**Cyp8b1, 7-alpha-hydroxycholest-4-en-3-one 12-alpha-hydroxylase in Mus musculus**

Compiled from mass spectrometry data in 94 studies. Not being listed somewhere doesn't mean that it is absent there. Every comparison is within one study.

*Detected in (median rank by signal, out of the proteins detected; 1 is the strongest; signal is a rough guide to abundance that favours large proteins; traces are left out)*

* hepatocytes — rank 960 of 3900 (5 studies, 700 to 2400)
* liver — rank 1100 of 4800 (86 studies, middle half 760 to 1500)
* primary hepatocytes — rank 2400 of 4900 (2 studies, 2200 to 2600)

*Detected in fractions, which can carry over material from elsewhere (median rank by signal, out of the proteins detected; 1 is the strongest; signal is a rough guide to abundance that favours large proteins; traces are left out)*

* liver, mitochondria — rank 440 of 2400 (3 studies, 360 to 630)
* liver, membranes — rank 670 of 3500 (1 study)
* liver, post-nuclear supernatant — rank 960 of 3800 (1 study)
* liver, cytoplasm — rank 1300 of 6600 (1 study)
* liver, nuclear extract — rank 1700 of 6500 (1 study)

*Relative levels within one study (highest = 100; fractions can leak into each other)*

* liver 100, brain 14, kidney 12
* liver 100, brain 9, kidney 9

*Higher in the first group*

* liver of mice; CDAHFD vs regular chow: 1.9x (n=6)
* liver of male C57BL/6 mice; NPLC0393 vs no NPLC0393, both with CCl4: 2.7x (n=3)
* liver tissue of adult male C57BL/6N mice on a high-fat diet; IMT vs vehicle, both on a high-fat diet: 1.9x (n=3)
* ultrapure mitochondria isolated from liver of adult male C57BL/6N mice on a high-fat diet; IMT vs vehicle, both on a high-fat diet: 2.4x (n=3)
* liver of adult male C57BL/6J mice; high-fat diet vs normal chow diet: 3.1x (n=2)
* liver of female Lal-/- (lysosomal acid lipase-deficient) mice; lanifibranor (30 mg/kg, 21 days) vs vehicle: 4.5x (n=4)
* cytoplasmic fraction of livers from 3-month-old C57BL/6 mice; p62 T352A knock-in vs p62 wild type, both with hepatocyte Atg7 knockout: 3x

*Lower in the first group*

* primary hepatocytes isolated from mouse liver, cultured; Lrrc58 siRNA B vs scramble siRNA: 1.4x (n=5)
* mitochondria isolated from liver of adult C3H/HeJ mice; DEN-induced tumor vs saline-treated liver: 4.9x (n=8)
* mitochondria isolated from liver of adult C3H/HeJ mice; DEN-induced tumor vs nontumor tissue of DEN-treated mice: 3.1x (n=9)
* liver of C57BL/6N-background mice; Apc/Smad4 intestinal cancer cachexia vs wild-type littermates, females: 1.5x (n=2)
* liver of C57BL/6N-background mice; Apc/Smad4 intestinal cancer cachexia vs wild-type littermates, males: 2.1x (n=2)
* liver of BALB/c nude mice; SEKI melanoma xenograft cachexia vs tumour-free controls, females: 1.6x (n=2)
* liver of BALB/c nude mice; SEKI melanoma xenograft cachexia vs tumour-free controls, males: 1.8x (n=2)
* liver of mice; 2% cholesterol vs none, both Coasy ASO on CDAHFD: 2.3x (n=6)
* liver of mice fed a choline-deficient, L-amino acid-defined, high-fat diet; CGI-58 ASO vs control ASO, both on CDAHFD: 1.7x (n=6)
* liver of male C57BL/6 mice; CCl4 vs olive oil control: 4.5x (n=3)
* livers of adult female mice after 24 h fasting; hepatocyte Tsc1 knockout with RagA GTP vs wild type: 1.8x (n=4)
* liver of mice; advanced NASH (fibrotic) vs normal: 2.5x (n=8)
* liver of mice; Suox knockout vs wild type: 2.1x (n=5)
* liver of Ldlr-deficient mice; high-fat diet vs regular chow diet, 6 months: 2.2x (n=6)
* liver of mice; liver-specific Lonp1 knockout vs wild type: 4.9x (n=3)
* cytoplasmic fraction of livers from 3-month-old C57BL/6 mice; hepatocyte-specific Atg7 knockout vs control: 3.3x
* liver of adult male CD2F1 mice; C26 tumour-bearing cachexia vs PBS control, both vehicle-treated: 2.4x (n=4)
* liver of mice; long-acting glucagon analogue vs vehicle, chow diet: 4.2x (n=4)
* liver of mice; partial hepatectomy vs control: 6.2x (n=7)

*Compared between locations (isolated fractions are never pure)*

* Mus musculus nuclear extract; kidney vs liver, ZT4: quantified only in Liver ZT4 (n=3)
* Mus musculus nuclear extract; kidney vs liver, ZT7: quantified only in Liver ZT7 (n=3)
* Mus musculus nuclear extract; kidney vs liver, ZT10: quantified only in Liver ZT10 (n=3)
* Mus musculus; liver vs brain: 7.1x higher (n=2)
* Mus musculus; liver vs brain: 11x higher (n=2)
* Mus musculus nuclear extract; lung vs liver, ZT7: quantified only in Liver ZT7 (n=3)